## dctn1 Dynactin subunit 1 in Xenopus tropicalis

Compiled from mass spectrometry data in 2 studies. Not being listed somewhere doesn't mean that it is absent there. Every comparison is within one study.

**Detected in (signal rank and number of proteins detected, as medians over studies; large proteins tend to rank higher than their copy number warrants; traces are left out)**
back skin [no. 890 of 2100 (1 study)]
toe tip with claw [no. 990 of 2100 (1 study)]
embryo [no. 980 of 1900 (1 study)]
toe tip [no. 1100 of 2300 (1 study)]